**Ccdc174 (Coiled-coil domain-containing protein 174), Mus musculus [Q3U155]**

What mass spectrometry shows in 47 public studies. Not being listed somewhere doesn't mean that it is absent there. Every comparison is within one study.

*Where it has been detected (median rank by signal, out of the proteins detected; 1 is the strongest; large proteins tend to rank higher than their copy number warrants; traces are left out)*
  activated CD4+ T cells  #2500 of 4600 (2 studies, 2200 to 2700)
  B16 cells  #3100 of 5600 (1 study)
  pluripotent stem cells  #3800 of 7000 (1 study)
  spermatocytes  #3800 of 7000 (1 study)
  E0771 cells  #3700 of 6000 (1 study)
  embryonic fibroblasts  #4300 of 7700 (3 studies, 3800 to 5000)
  embryonic stem cells  #3700 of 5700 (2 studies, 3400 to 3900)
  B16-F10 cells  #4200 of 7400 (1 study)
  CD4+ T cells  #4200 of 7200 (2 studies, 3800 to 4600)
  round spermatids  #4300 of 7000 (1 study)
  embryo head  #4500 of 7400 (1 study)
  activated B cells  #4600 of 7800 (2 studies, 3600 to 5600)
  B cells  #4600 of 7500 (1 study)
  primary neurons  #5200 of 9200 (1 study)
  cortical neurons  #5100 of 8600 (1 study)
  thymus  #5000 of 8000 (1 study)
  microglia  #4700 of 7000 (1 study)
  T cells  #4900 of 7400 (1 study)
  NIH-3T3 cells  #4700 of 6800 (1 study)
  Th2 cells  #4800 of 7200 (1 study)
  spleen  #5000 of 7600 (2 studies, 4100 to 5900)
  spermatogonia  #4900 of 7300 (1 study)
  CD8+ T cells  #5000 of 7400 (2 studies, 4800 to 5200)
  brain  #5800 of 9400 (1 study)
  Hepa 1-6 cells  #5300 of 7800 (1 study)
  IMG microglial cells  #5700 of 8100 (1 study)

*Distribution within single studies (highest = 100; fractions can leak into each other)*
  fractions of neural stem cells: nucleus 100, whole 77, cytosol 41

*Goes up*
  primary B cells from mouse lymph nodes, activated in culture | LPS + IL-4 stimulation vs naive | 2-fold (n=3)
  primary B cells from mouse lymph nodes | activated vs naive | 2.8-fold (n=3)
  CD19+ B cells sorted from lymph nodes of adult C57BL/6 mice | LPS and IL-4 (24 h) vs naive | 1.6-fold (n=3)
  B cells purified from lymph nodes of adult C57BL/6 mice | anti-CD40 (40 h) vs naive | 2.1-fold (n=3)
  B cells purified from lymph nodes of adult C57BL/6 mice | anti-CD40 + IL-4 (40 h) vs naive | 1.6-fold (n=3)
  B cells purified from lymph nodes of adult C57BL/6 mice | anti-IgM (40 h) vs naive | 1.6-fold (n=3)
  B cells purified from lymph nodes of adult C57BL/6 mice | anti-IgM + anti-CD40 (40 h) vs naive | 1.8-fold (n=3)
  B cells purified from lymph nodes of adult C57BL/6 mice | anti-IgM + anti-CD40 + IL-4 (40 h) vs naive | 1.6-fold (n=3)
  epiblast-like cells differentiated for 48 h from mouse J1 embryonic stem cells vs naive mouse J1 embryonic stem cells cultured in 2i/LIF | epiblast-like cells (48 h differentiation) vs naive embryonic stem cells, both wild type | 2.8-fold (n=3)
  primary hepatocytes isolated from mouse liver, cultured | Lrrc58 siRNA B vs scramble siRNA | 1.4-fold (n=5)
  mouse MBEC4 brain microvascular endothelial cells | low arginine vs normal arginine medium, both with DMSO | 1.5-fold (n=3)
  mouse MH22a hepatoma cells | tirapazamine-resistant subline (kept in 5 µM tirapazamine) vs parental line | 1.3-fold (n=3)
  RAW264.7-Dox-Cas9 mouse macrophage cells with Cas9 induced by doxycycline | Psmb7 knockout vs ROSA control knockout, both stimulated with LPS | 1.6-fold (n=3)

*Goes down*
  splenic CD23+ B cells from mice, purified and stimulated in vitro | TLR9 ligand added vs none, in wild-type B cells stimulated with anti-IgM and anti-CD40 | 1.4-fold (n=4)
  splenic CD23+ B cells from mice, purified and stimulated in vitro | TLR9 ligand added vs none, in Rock1 knockout B cells stimulated with anti-IgM and anti-CD40 | 1.4-fold (n=4)
  primary cortical neurons cultured from E16.5 C57BL/6 mouse embryos | NMDA-induced chemical LTD vs untreated | 1.4-fold (n=4)
  mouse embryonic fibroblasts and early iPSC colonies during reprogramming with Yamanaka factors | CYLD-deficient vs wild-type, day 3 of reprogramming | 2.3-fold (n=3)
  mouse embryonic fibroblasts and early iPSC colonies during reprogramming with Yamanaka factors | CYLD-deficient vs wild-type, day 4 of reprogramming | 2.7-fold (n=3)
  cultured primary mouse mast cells | IgE, IL-4 and IL-33 vs untreated | 1.6-fold (n=4)
  primary hepatocytes isolated from liver of adult male C57BL/6NTac mice and 2D-cultured vs liver of adult male C57BL/6NTac mice | 24 h 2D culture of primary hepatocytes vs whole liver | quantified only in Liver (n=8)
  phagosomes isolated from RAW264.7 mouse macrophages | IFN-γ activation vs resting | quantified only in resting (n=3)
  spleen of C57BL/6J mice | 4 weeks vs 1 week of age | 1.5-fold (n=10)

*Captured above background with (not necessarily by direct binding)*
  streptavidin pull-downs of biotinylated proteins from nuclei of mouse embryonic stem cells | full-length ZFP57-TurboID pull-down vs TurboID alone | 2.1-fold (n=4)
  streptavidin pull-downs of biotinylated proteins from S-phase synchronized mouse NIH3T3 cells | MCM2-TurboID pull-down vs control | quantified only in MCM2 (n=2)
  streptavidin pull-downs of biotinylated proteins from S-phase synchronized mouse NIH3T3 cells | POLE3-TurboID pull-down vs control | quantified only in POLE3 (n=2)

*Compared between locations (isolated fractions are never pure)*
  mouse neural stem cells | nucleus vs cytosol | 2.2-fold higher (n=4)

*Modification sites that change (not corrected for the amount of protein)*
  S149 phosphorylation (Q3U155): mouse 3T3-L1 adipocytes differentiated in culture | chronic insulin vs untreated, both insulin-stimulated | 1.7-fold higher (n=4)
  S149 phosphorylation (Q3U155): mouse 3T3-L1 adipocytes differentiated in culture | antimycin A vs untreated, both insulin-stimulated | 1.5-fold higher (n=4)
  S149 phosphorylation (Q3U155): mouse Ba/F3 pro-B cells expressing JAK2 V617F | Ybx1 shRNA knockdown vs non-targeting shRNA | 1.5-fold higher (n=4)
  S198 phosphorylation (Q3U155): mouse embryonic stem cells grown in SILAC medium | etoposide (0.5 µM, 4 h) vs untreated | 3.8-fold lower (n=2)